## Polysome-fraction proteins of 48 h imbibed Arabidopsis thaliana Cvi-0 and Col-0 seeds [1-283 of 1701]

Col-0, a low-dormancy Arabidopsis accession, and Cvi-0, a deeply dormant one, were after-ripened and then imbibed for 48 h. Seed extracts were separated on sucrose gradients, and the heavy polysome fraction, which holds mRNAs carrying several ribosomes along with other large complexes of similar size, was analysed by label-free proteomics. By this time Col-0 seeds are germinating while Cvi-0 seeds stay dormant.

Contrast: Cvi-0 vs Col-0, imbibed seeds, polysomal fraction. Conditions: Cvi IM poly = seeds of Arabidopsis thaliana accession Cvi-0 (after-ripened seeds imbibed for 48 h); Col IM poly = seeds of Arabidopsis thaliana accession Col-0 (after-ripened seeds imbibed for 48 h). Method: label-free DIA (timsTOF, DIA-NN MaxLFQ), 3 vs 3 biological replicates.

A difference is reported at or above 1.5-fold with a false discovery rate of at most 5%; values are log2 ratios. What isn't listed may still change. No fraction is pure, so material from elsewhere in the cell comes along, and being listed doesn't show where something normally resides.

Of 5428 proteins tested, 858 were higher and 843 lower in “Cvi IM poly” than in “Col IM poly”.

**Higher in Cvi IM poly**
At3g04200 (Germin-like protein subfamily 1 member 6): +7.3, 3/3 agree, q=1e-05; At1g62060 (UPF0540 protein At1g62060): +6.5, 3/3 agree, q=2e-05; HSP22.0 (22.0 kDa heat shock protein): +5.5, 3/3 agree, q=1e-05; At4g25580 (At4g25580/M7J2_50): +5.3, 3/3 agree, q=4e-05; At1g48430 (Dihydroxyacetone kinase): +4.9, 3/3 agree, q=0.0005; ASN1 (Asparagine synthetase [glutamine-hydrolyzing] 1): +4.8, 3/3 agree, q=0.0003; At1g62000 (UPF0540 protein At1g62000): +4.8, 3/3 agree, q=0.0003; LEA25 (Late embryogenesis abundant domain-containing protein / LEA domain-containing protein): +4.7, 3/3 agree, q=0.0002; RAB28 (Late embryogenesis abundant protein 31): +4.7, 3/3 agree, q=0.0003; T22K18.16 (AT3g10020/T22K18_16): +4.3, 3/3 agree, q=0.0004; MO3 (Monooxygenase 3): +4.3, 3/3 agree, q=0.0006; EM1 (Em-like protein GEA1): +4.3, 3/3 agree, q=0.009; EM6 (Em-like protein GEA6): +4.2, 3/3 agree, q=0.005; HSP70-5 (Heat shock 70 kDa protein 5): +4.2, 3/3 agree, q=0.0002; HSP17.4B (17.4 kDa class III heat shock protein): +4.2, 3/3 agree, q=0.0002; At1g51350 (ARM repeat superfamily protein): +4.1, 2/2 agree, q=0.003; LEA14 (Probable desiccation-related protein LEA14): +4.1, 3/3 agree, q=0.0003; HSP23.6 (23.6 kDa heat shock protein, mitochondrial): +4.1, 3/3 agree, q=0.0001; ABR (AT3g02480/F16B3_11): +4.0, 2/2 agree, q=0.001; HIPP27 (Heavy metal-associated isoprenylated plant protein 27): +4.0, 3/3 agree, q=0.0001; At4g13180 (AT4g13180/F17N18_70): +3.9, 3/3 agree, q=0.0001; SMP1 (SEED MATURATION PROTEIN 1): +3.8, 3/3 agree, q=0.003; TSPO (Translocator protein homolog): +3.8, 3/3 agree, q=0.002; HSP17.7 (17.7 kDa class II heat shock protein): +3.7, 3/3 agree, q=0.0002; LEA46 (Late embryogenesis abundant protein 46): +3.7, 3/3 agree, q=0.002; LTI65 (Low-temperature-induced 65 kDa protein): +3.6, 3/3 agree, q=0.0004; ECP31 (Late embryogenesis abundant protein 32): +3.6, 3/3 agree, q=0.0008.
DTX25 (Protein DETOXIFICATION 25): +3.5, 3/3 agree, q=0.0004; CYP71A26 (Cytochrome P450 71A26): +3.5, 3/3 agree, q=0.0003; At1g19540 (At1g19540): +3.4, 3/3 agree, q=0.0005; At1g60730 (Probable aldo-keto reductase 5): +3.4, 3/3 agree, q=0.0004; THH1 (Protein TOM THREE HOMOLOG 1): +3.4, 3/3 agree, q=0.0007; At4g20820 (Berberine bridge enzyme-like 18): +3.4, 3/3 agree, q=0.006; At2g34740 (Probable protein phosphatase 2C 28): +3.4, 3/3 agree, q=0.0004; At1g64065 (Late embryogenesis abundant protein At1g64065): +3.4, 3/3 agree, q=0.0004; CUAO (Amine oxidase): +3.4, 3/3 agree, q=0.0002; UNE2 (At1g78130): +3.4, 3/3 agree, q=0.0005; PER43 (Peroxidase 43): +3.3, 3/3 agree, q=0.001; DOG1 (Protein DELAY OF GERMINATION 1): +3.3, 3/3 agree, q=0.0003; At1g27990 (AT1G27990 protein): +3.3, 3/3 agree, q=0.003; At5g65490 (Protein ecdysoneless homolog): +3.2, 3/3 agree, q=0.002; CBSDUF4 (Putative DUF21 domain-containing protein At1g03270): +3.2, 3/3 agree, q=0.0007; At1g15230 (At1g15230/F9L1_18): +3.2, 3/3 agree, q=0.0008; PLT6 (Probable polyol transporter 6): +3.2, 3/3 agree, q=0.0007; HVA22B (HVA22-like protein b): +3.2, 3/3 agree, q=0.0005; HSP26.5 (26.5 kDa heat shock protein, mitochondrial): +3.1, 3/3 agree, q=0.0003; CHI1 (Chalcone--flavanone isomerase 1): +3.1, 3/3 agree, q=0.0005; At4g21020 (Late embryogenesis abundant protein (LEA) family protein): +3.1, 3/3 agree, q=0.0004; At3g25160 (At3g25160): +3.1, 3/3 agree, q=0.002; F17F16.3 (F17F16.3 protein): +3.1, 3/3 agree, q=0.0003; At1g30070 (Calcyclin-binding protein): +3.1, 3/3 agree, q=0.0007; ECP63 (Late embryogenesis abundant protein ECP63): +3.1, 3/3 agree, q=0.0007; PILS6 (Protein PIN-LIKES 6): +3.0, 3/3 agree, q=0.0004; PLP1 (Patatin-like protein 1): +3.0, 3/3 agree, q=0.02.
DHNAT2 (1,4-dihydroxy-2-naphthoyl-CoA thioesterase 2): +3.0, 3/3 agree, q=0.007; CLPB4 (Chaperone protein ClpB4, mitochondrial): +3.0, 3/3 agree, q=0.002; LECRK71 (L-type lectin-domain containing receptor kinase VII.1): +2.9, 3/3 agree, q=0.008; At1g68070 (RING-type E3 ubiquitin transferase): +2.9, 3/3 agree, q=0.004; At1g06550 (3-hydroxyisobutyryl-CoA hydrolase-like protein 5): +2.9, 3/3 agree, q=0.03; At1g55280 (Lipase/lipooxygenase, PLAT/LH2 family protein): +2.9, 3/3 agree, q=0.001; At3g17640 (Leucine-rich repeat (LRR) family protein): +2.9, 2/2 agree, q=0.004; At3g04170 (Germin-like protein subfamily 1 member 3): +2.9, 3/3 agree, q=0.001; At1g48750 (Bifunctional inhibitor/lipid-transfer protein/seed storage 2S albumin superfamily protein): +2.9, 2/2 agree, q=0.01; ASY2 (Meiosis-specific protein ASY2): +2.9, 3/3 agree, q=0.001; OBAP2B (Oil body-associated protein 2B): +2.9, 3/3 agree, q=0.0007; OSCA2.3 (Hyperosmolality-gated Ca2+ permeable channel 2.3): +2.9, 3/3 agree, q=0.001; At3g53040 (Late embryogenesis abundant protein At3g53040): +2.8, 3/3 agree, q=0.0007; NADP-ME1 (NADP-dependent malic enzyme 1): +2.8, 3/3 agree, q=0.0005; MSRB2 (Peptide methionine sulfoxide reductase B2, chloroplastic): +2.8, 2/2 agree, q=0.004; NPF7.2 (Protein NRT1/ PTR FAMILY 7.2): +2.8, 3/3 agree, q=0.004; CYP71B14 (Cytochrome P450 71B14): +2.8, 3/3 agree, q=0.0005; PTC52 (Protochlorophyllide-dependent translocon component 52, chloroplastic): +2.8, 3/3 agree, q=0.001; CML27 (Probable calcium-binding protein CML27): +2.8, 3/3 agree, q=0.005; At2g29300 (Tropinone reductase homolog At2g29300): +2.8, 3/3 agree, q=0.003; DIT2-2 (Dicarboxylate transporter 2.2, chloroplastic): +2.8, 3/3 agree, q=0.001; SCS (Calcium-binding EF-hand family protein): +2.8, 3/3 agree, q=0.003; At4g31830 (At4g31830): +2.8, 3/3 agree, q=0.0008; RBL2 (RHOMBOID-like protein 2): +2.8, 3/3 agree, q=0.003; PDL2 (Pterin-4-alpha-carbinolamine dehydratase 2, mitochondrial): +2.8, 3/3 agree, q=0.001; LDIP (Voltage-dependent L-type calcium channel subunit): +2.8, 3/3 agree, q=0.0003; ATG8B (Autophagy-related protein 8b): +2.7, 3/3 agree, q=0.02.
At1g08170 (Histone H2B.2): +2.7, 3/3 agree, q=0.002; MRO11.11 (At5g23850): +2.7, 3/3 agree, q=0.001; SDR1 ((+)-neomenthol dehydrogenase): +2.7, 3/3 agree, q=0.0007; At2g21720 (ArgH (DUF639)): +2.7, 3/3 agree, q=0.002; AIG2LA (AIG2-like protein A): +2.7, 3/3 agree, q=0.0005; SCPL19 (Serine carboxypeptidase-like 19): +2.7, 3/3 agree, q=0.001; At3g58600 (Adaptin ear-binding coat-associated protein 1 NECAP-1): +2.7, 3/3 agree, q=0.007; HMGB1 (High mobility group B protein 1): +2.7, 3/3 agree, q=0.005; HOP3 (Hsp70-Hsp90 organizing protein 3): +2.7, 3/3 agree, q=0.001; At2g34355 (At2g34355): +2.7, 2/2 agree, q=0.01; FAP3 (Fatty-acid-binding protein 3, chloroplastic): +2.7, 3/3 agree, q=0.002; At1g19530 (DNA polymerase epsilon catalytic subunit A): +2.6, 3/3 agree, q=0.0009; DL4720W (At4g17370): +2.6, 2/2 agree, q=0.007; At2g34810 (Berberine bridge enzyme-like 16): +2.6, 3/3 agree, q=0.007; ACBP5 (Acyl-CoA-binding domain-containing protein 5): +2.6, 3/3 agree, q=0.003; VIPP1 (Membrane-associated protein VIPP1, chloroplastic): +2.6, 3/3 agree, q=0.001; At5g44360 (Berberine bridge enzyme-like 23): +2.6, 3/3 agree, q=0.0009; FER2 (Ferritin-2, chloroplastic): +2.6, 3/3 agree, q=0.0009; At2g42975 (Myosin-G heavy chain-like protein): +2.6, 3/3 agree, q=0.002; LUL1 (Probable E3 ubiquitin-protein ligase LUL1): +2.6, 3/3 agree, q=0.02; At3g05260 (Glucose and ribitol dehydrogenase homolog 2): +2.6, 3/3 agree, q=0.0007; At2g27260 (At2g27260/F12K2.16): +2.6, 3/3 agree, q=0.02; At1g11360 (AT1G11360 protein): +2.5, 3/3 agree, q=0.001; MLP31 (MLP-like protein 31): +2.5, 3/3 agree, q=0.001; RLK7 (Receptor-like protein kinase 7): +2.5, 3/3 agree, q=0.0007; PCAP1 (Plasma membrane-associated cation-binding protein 1): +2.5, 3/3 agree, q=0.002; AIRP2 (E3 ubiquitin-protein ligase AIRP2): +2.5, 3/3 agree, q=0.02.
DEGP14 (Putative protease Do-like 14): +2.5, 3/3 agree, q=0.001; CLPB1 (Chaperone protein ClpB1): +2.5, 3/3 agree, q=0.001; At1g18470 (At1g18470): +2.5, 2/2 agree, q=0.01; PME17 (Probable pectinesterase/pectinesterase inhibitor 17): +2.5, 2/2 agree, q=0.03; PAP5 (Probable plastid-lipid-associated protein 5, chloroplastic): +2.5, 2/2 agree, q=0.01; At1g47570 (At1g47570): +2.5, 2/2 agree, q=0.04; MEE59 (AT4g37300/C7A10_60): +2.5, 2/2 agree, q=0.03; HSP17.4A (17.4 kDa class I heat shock protein): +2.5, 3/3 agree, q=0.01; At2g29340 (Tropinone reductase homolog At2g29340): +2.5, 3/3 agree, q=0.002; MZN1.11 (2-oxoglutarate (2OG) and Fe(II)-dependent oxygenase superfamily protein): +2.5, 2/2 agree, q=0.02; DMR6 (Protein DOWNY MILDEW RESISTANCE 6): +2.5, 3/3 agree, q=0.003; At5g01750 (Protein LURP-one-related 15): +2.4, 3/3 agree, q=0.001; NIFU5 (NifU-like protein 5, mitochondrial): +2.4, 3/3 agree, q=0.005; HSD5 (11-beta-hydroxysteroid dehydrogenase-like 5): +2.4, 3/3 agree, q=0.001; At3g03610 (ELMO/CED-12 family protein): +2.4, 3/3 agree, q=0.006; At2g44310 (Calcium-binding EF-hand family protein): +2.4, 3/3 agree, q=0.004; RGLG5 (E3 ubiquitin-protein ligase RGLG5): +2.4, 3/3 agree, q=0.006; CAR6 (Protein C2-DOMAIN ABA-RELATED 6): +2.4, 2/2 agree, q=0.02; At1g16210 (Coiled-coil protein): +2.4, 3/3 agree, q=0.002.

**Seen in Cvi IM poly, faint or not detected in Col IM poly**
F19K23.16 (At1g62225): 3/3 replicates; At5g54000 (2-oxoglutarate (2OG) and Fe(II)-dependent oxygenase superfamily protein): 3/3 replicates; CYP71A15 (Cytochrome P450 71A15): 3/3 replicates; CYP71B17 (Cytochrome P450 71B17): 3/3 replicates; DRM1 (Dormancy-associated protein 1): 3/3 replicates; At5g53270/At5g53260 (Late embryogenesis abundant protein 50): 3/3 replicates; HSP18.1 (18.1 kDa class I heat shock protein): 3/3 replicates; GLYI8 (Expressed protein): 3/3 replicates; At5g10580 (DUF599 domain-containing protein): 3/3 replicates; GINT1 (Glucosamine inositolphosphorylceramide transferase 1): 3/3 replicates; NPF4.1 (Protein NRT1/ PTR FAMILY 4.1): 3/3 replicates; AP22.27 (PQ-loop repeat family protein / transmembrane family protein): 3/3 replicates; UGT78D4 (UDP-glycosyltransferase 78D4): 3/3 replicates; FRO2 (Ferric reduction oxidase 2): 3/3 replicates; AHG1 (Probable protein phosphatase 2C 75): 3/3 replicates; NPF3.1 (Protein NRT1/ PTR FAMILY 3.1): 3/3 replicates.
CYP71B3 (Cytochrome P450 71B3): 3/3 replicates; At3g04180 (Germin-like protein subfamily 1 member 4): 3/3 replicates; At5g24760 (Alcohol dehydrogenase-like 6): 3/3 replicates; HSP21 (Heat shock protein 21, chloroplastic): 3/3 replicates; CYP76C2 (Cytochrome P450 76C2): 3/3 replicates; SSL2 (Protein STRICTOSIDINE SYNTHASE-LIKE 2): 3/3 replicates; LECRK82 (L-type lectin-domain containing receptor kinase VIII.2): 3/3 replicates; At1g23120 (Polyketide cyclase/dehydrase and lipid transport superfamily protein): 3/3 replicates; GEBP (GLABROUS1 enhancer-binding protein): 3/3 replicates; At1g13930 (Nodulin-related protein 2): 3/3 replicates; DRMH1 (Dormancy-associated protein homolog 1): 3/3 replicates; UGT91B1 (UDP-glycosyltransferase 91B1): 3/3 replicates.

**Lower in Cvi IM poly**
CYP83B1 (Cytochrome P450 83B1): -6.9, 3/3 agree, q=5e-06; SCPL44 (Serine carboxypeptidase-like 44): -5.9, 3/3 agree, q=1e-05; BXL2 (Probable beta-D-xylosidase 2): -5.6, 2/2 agree, q=0.0003; JAL34 (Jacalin-related lectin 34): -5.2, 3/3 agree, q=0.0005; BDX (Protein BIIDXI): -5.1, 2/2 agree, q=0.0001; BGLU23 (Beta-glucosidase 23): -4.9, 3/3 agree, q=0.0003; PER69 (Peroxidase 69): -4.8, 3/3 agree, q=0.0009; SBP3 (Selenium-binding protein 3): -4.6, 2/2 agree, q=0.0009.
AGP31 (Non-classical arabinogalactan protein 31): -4.6, 3/3 agree, q=0.0007; CRD1 (Magnesium-protoporphyrin IX monomethyl ester [oxidative] cyclase, chloroplastic): -4.4, 2/2 agree, q=0.0003; PBP1 (PYK10-binding protein 1): -4.4, 3/3 agree, q=0.001; At1g22410 (Phospho-2-dehydro-3-deoxyheptonate aldolase): -4.3, 2/2 agree, q=0.0005; GLL23 (Inactive GDSL esterase/lipase-like protein 23): -4.3, 3/3 agree, q=4e-05; CESA3 (Cellulose synthase A catalytic subunit 3 [UDP-forming]): -4.2, 2/2 agree, q=0.0003; CSLD2/CSLD3 (Cellulose synthase-like protein D2): -4.0, 2/2 agree, q=0.0003; At3g03920 (Putative H/ACA ribonucleoprotein complex subunit 1-like protein 1): -4.0, 3/3 agree, q=0.006.
UGD4 (UDP-glucose 6-dehydrogenase 4): -4.0, 2/2 agree, q=0.001; DGR2 (Protein DUF642 L-GALACTONO-1,4-LACTONE-RESPONSIVE GENE 2): -3.9, 3/3 agree, q=0.0006; TUBB5 (Tubulin beta-5 chain): -3.9, 3/3 agree, q=0.0003; DXR (1-deoxy-D-xylulose 5-phosphate reductoisomerase, chloroplastic): -3.8, 3/3 agree, q=0.0002; At1g75680 (Endoglucanase 10): -3.8, 2/2 agree, q=0.0005; RPL13AC (Large ribosomal subunit protein uL13x): -3.7, 3/3 agree, q=0.0003; TUBB2/TUBB3 (Tubulin beta-2 chain): -3.7, 3/3 agree, q=0.0003; PER62 (Peroxidase 62): -3.7, 2/2 agree, q=0.02.
DHS1 (Phospho-2-dehydro-3-deoxyheptonate aldolase 1, chloroplastic): -3.7, 3/3 agree, q=0.0004; KOR (Endoglucanase 25): -3.6, 3/3 agree, q=0.0004; FDH (3-ketoacyl-CoA synthase 10): -3.6, 3/3 agree, q=0.0003; CHLP (Geranylgeranyl diphosphate reductase, chloroplastic): -3.6, 3/3 agree, q=0.0003; psbC (Photosystem II CP43 reaction center protein): -3.6, 2/2 agree, q=0.001; CB5LP (Cytochrome B5-like protein): -3.6, 2/2 agree, q=0.003; ML3 (MD-2-related lipid-recognition protein 3): -3.6, 2/2 agree, q=0.004; NSP1 (Thiohydroximate-O-sulfate sulfur/sulfate-lyase (nitrile-forming) NSP1): -3.6, 2/2 agree, q=0.001.
METK3 (S-adenosylmethionine synthase 3): -3.6, 3/3 agree, q=0.0003; NARA5 (AT4g27600/T29A15_90): -3.5, 2/2 agree, q=0.006; At5g46580 (Pentatricopeptide repeat-containing protein At5g46580, chloroplastic): -3.5, 3/3 agree, q=0.002; At1g67360 (REF/SRPP-like protein At1g67360): -3.5, 2/2 agree, q=0.001; PME18 (Pectinesterase/pectinesterase inhibitor 18): -3.5, 3/3 agree, q=0.0005; ECT3 (YTH domain-containing protein ECT3): -3.4, 2/2 agree, q=0.004; At2g28310 (Trimethylguanosine synthase (DUF707)): -3.4, 2/2 agree, q=0.001; ABIL1 (Protein ABIL1): -3.4, 2/2 agree, q=0.002.
SBT1.3 (Subtilisin-like protease SBT1.3): -3.4, 3/3 agree, q=0.004; CATHB3 (Cathepsin B-like protease 3): -3.4, 3/3 agree, q=0.0005; At4g18030 (Probable methyltransferase PMT14): -3.4, 3/3 agree, q=0.0005; XTH17/XTH19/XTH18 (Probable xyloglucan endotransglucosylase/hydrolase protein 17): -3.4, 2/2 agree, q=0.001; DL4450W (Transmembrane protein): -3.3, 2/2 agree, q=0.009; At2g34840/At1g30630 (Coatomer subunit epsilon-2): -3.3, 3/3 agree, q=0.0007; PUMPKIN (UMP kinase): -3.3, 3/3 agree, q=0.002; At2g39670 (Radical SAM superfamily protein): -3.2, 3/3 agree, q=0.0009.
RPS2A/RPS2B (Small ribosomal subunit protein uS5z): -3.2, 3/3 agree, q=0.001; RH3 (DEAD-box ATP-dependent RNA helicase 3, chloroplastic): -3.2, 3/3 agree, q=0.0005; dVPE (Vacuolar-processing enzyme delta-isozyme): -3.2, 2/2 agree, q=0.001; PICC (Early endosome antigen): -3.2, 3/3 agree, q=0.0003; rpoC1 (DNA-directed RNA polymerase subunit beta'): -3.2, 3/3 agree, q=0.0004; RCA (Ribulose bisphosphate carboxylase/oxygenase activase, chloroplastic): -3.2, 3/3 agree, q=0.0005; SCPL35 (Serine carboxypeptidase-like 35): -3.2, 3/3 agree, q=0.0003; RACK1C (Small ribosomal subunit protein RACK1x): -3.2, 3/3 agree, q=0.0004.
RACK1B/RACK1C (Small ribosomal subunit protein RACK1y): -3.2, 3/3 agree, q=0.001; RPS29A (Small ribosomal subunit protein uS14z/uS14y/uS14x): -3.2, 2/2 agree, q=0.01; PAE11 (Pectin acetylesterase 11): -3.1, 3/3 agree, q=0.001; DJ1C (Protein DJ-1 homolog C): -3.1, 2/2 agree, q=0.004; REC1 (Protein REDUCED CHLOROPLAST COVERAGE 1): -3.1, 3/3 agree, q=0.0003; RD21B (Probable cysteine protease RD21B): -3.1, 3/3 agree, q=0.001; METK4 (S-adenosylmethionine synthase 4): -3.1, 3/3 agree, q=0.0007; SCPL48 (Serine carboxypeptidase-like 48): -3.1, 3/3 agree, q=0.0003.
RD19A (Cysteine protease RD19A): -3.1, 3/3 agree, q=0.0003; LRR-RLK (Probable leucine-rich repeat receptor-like serine/threonine-protein kinase At3g14840): -3.1, 2/2 agree, q=0.002; JAR1 (Jasmonoyl--L-amino acid synthetase JAR1): -3.1, 2/2 agree, q=0.001; NAI2 (TSA1-like protein): -3.1, 3/3 agree, q=0.01; VTE4 (Tocopherol O-methyltransferase, chloroplastic): -3.0, 3/3 agree, q=0.006; At1g50920 (Nucleolar GTP-binding protein 1): -3.0, 3/3 agree, q=0.0003; At1g70730 (Probable phosphoglucomutase, cytoplasmic 2): -3.0, 3/3 agree, q=0.007; PGM1 (2,3-bisphosphoglycerate-independent phosphoglycerate mutase 1): -3.0, 3/3 agree, q=0.003.
IGMT5 (Indole glucosinolate O-methyltransferase 5): -3.0, 3/3 agree, q=0.01; ECI3 (Enoyl-CoA delta isomerase 3): -3.0, 2/2 agree, q=0.002; DJA5 (AT4g39960/T5J17_130): -3.0, 3/3 agree, q=0.0009; UGD2 (UDP-glucose 6-dehydrogenase 2): -3.0, 3/3 agree, q=0.002; CHLG (Chlorophyll synthase, chloroplastic): -3.0, 2/2 agree, q=0.001; IRX9H (Probable beta-1,4-xylosyltransferase IRX9H): -3.0, 2/2 agree, q=0.007; MVP1 (Inactive GDSL esterase/lipase-like protein 25): -2.9, 3/3 agree, q=0.002; At5g18460 (At5g18460): -2.9, 2/2 agree, q=0.004.
At1g27090 (Glycine-rich protein): -2.9, 3/3 agree, q=0.005; At5g66470 (GTPase ERA-like, chloroplastic): -2.9, 2/2 agree, q=0.002; HCF244 (Protein HIGH CHLOROPHYLL FLUORESCENCE PHENOTYPE 244, chloroplastic): -2.9, 3/3 agree, q=0.003; At2g47780 (REF/SRPP-like protein At2g47780): -2.9, 3/3 agree, q=0.0005; P4H2 (Prolyl 4-hydroxylase 2): -2.9, 2/2 agree, q=0.0008; PFP-BETA1 (Pyrophosphate--fructose 6-phosphate 1-phosphotransferase subunit beta 1): -2.9, 3/3 agree, q=0.0007; LACS1 (Long chain acyl-CoA synthetase 1): -2.9, 3/3 agree, q=0.0007; ACO3 (Aconitate hydratase 3, mitochondrial): -2.9, 3/3 agree, q=0.0008.
GWD1 (Alpha-glucan water dikinase 1, chloroplastic): -2.9, 3/3 agree, q=0.001; RPS31 (Small ribosomal subunit protein bTHXc): -2.9, 2/2 agree, q=0.006; ACA1 (Calcium-transporting ATPase 1): -2.8, 2/2 agree, q=0.006; RRP5 (rRNA biogenesis protein RRP5): -2.8, 3/3 agree, q=0.002; At2g34300 (Probable methyltransferase PMT25): -2.8, 2/2 agree, q=0.004; SEC13A (Protein transport protein SEC13 homolog A): -2.8, 3/3 agree, q=0.0007; PTAC10 (Protein PLASTID TRANSCRIPTIONALLY ACTIVE 10): -2.8, 3/3 agree, q=0.001; RH27 (DEAD-box ATP-dependent RNA helicase 27): -2.8, 2/2 agree, q=0.003.
BXL1 (Beta-D-xylosidase 1): -2.8, 3/3 agree, q=0.001; CYP706A4 (Cytochrome P450, family 706, subfamily A, polypeptide 4): -2.8, 3/3 agree, q=0.002; At1g48230 (Probable sugar phosphate/phosphate translocator At1g48230): -2.8, 3/3 agree, q=0.001; CBF5 (H/ACA ribonucleoprotein complex subunit 4): -2.8, 3/3 agree, q=0.003; rpoC2 (DNA-directed RNA polymerase subunit beta''): -2.8, 3/3 agree, q=0.0009; GAUT8 (Galacturonosyltransferase 8): -2.8, 2/2 agree, q=0.001; At1g48930 (Endoglucanase 5): -2.8, 3/3 agree, q=0.006; RPL9D (Large ribosomal subunit protein uL6x): -2.8, 3/3 agree, q=0.002.
BFRUCT3 (Acid beta-fructofuranosidase 3, vacuolar): -2.8, 2/2 agree, q=0.002; ALB3 (Inner membrane protein ALBINO3, chloroplastic): -2.8, 2/2 agree, q=0.001; GMD1 (GDP-mannose 4,6 dehydratase 1): -2.8, 3/3 agree, q=0.02; SCPL20 (Serine carboxypeptidase-like 20): -2.8, 3/3 agree, q=0.0007; CSI1 (Protein CELLULOSE SYNTHASE INTERACTIVE 1): -2.8, 3/3 agree, q=0.004; ALS (Acetolactate synthase, chloroplastic): -2.7, 3/3 agree, q=0.0008; ASN3 (Asparagine synthetase [glutamine-hydrolyzing] 3): -2.7, 2/2 agree, q=0.004; DRP1C (Phragmoplastin DRP1C): -2.7, 3/3 agree, q=0.0005.
UGD3 (UDP-glucose 6-dehydrogenase 3): -2.7, 3/3 agree, q=0.001; RNC1 (Ribonuclease III domain-containing protein RNC1, chloroplastic): -2.7, 3/3 agree, q=0.001; GLO2 (Glycolate oxidase 2): -2.7, 3/3 agree, q=0.0009; At3g23620 (Ribosome production factor 2 homolog): -2.7, 3/3 agree, q=0.003; PORB (Protochlorophyllide reductase B, chloroplastic): -2.7, 2/2 agree, q=0.03; rpoB (DNA-directed RNA polymerase subunit beta): -2.7, 2/2 agree, q=0.002; GAUT9 (Probable galacturonosyltransferase 9): -2.7, 3/3 agree, q=0.0005; APX3 (L-ascorbate peroxidase 3): -2.7, 3/3 agree, q=0.0004.
TUBA6 (Tubulin alpha-6 chain): -2.7, 3/3 agree, q=0.0009; CYP81D4 (At4g37330): -2.6, 2/2 agree, q=0.02; At4g26790 (GDSL esterase/lipase At4g26790): -2.6, 2/2 agree, q=0.003; At3g28460 (Methyltransferase): -2.6, 2/2 agree, q=0.004; CHLD (Magnesium-chelatase subunit ChlD, chloroplastic): -2.6, 2/2 agree, q=0.003; TUBB7 (Tubulin beta-7 chain): -2.6, 3/3 agree, q=0.003; At1g29470 (Probable methyltransferase PMT24): -2.6, 3/3 agree, q=0.0007; MSR1 (Protein MANNAN SYNTHESIS-RELATED 1): -2.6, 3/3 agree, q=0.0004.

Cvi-0 polysome fractions are rich in maturation and stress proteins: Em-like GEA1 and GEA6, LEA proteins, several small heat shock proteins, and dormancy-associated protein DRM1, which was detected only in Cvi-0. Col-0 has more cell wall synthesis enzymes (CESA3, CSLD2, KOR, peroxidases) and chlorophyll biosynthesis and photosystem proteins (CRD1, CHLP, psbC), in line with seedling growth and greening. Heavy gradient fractions also collect non-ribosomal complexes, so not every protein here is bound to translating mRNA.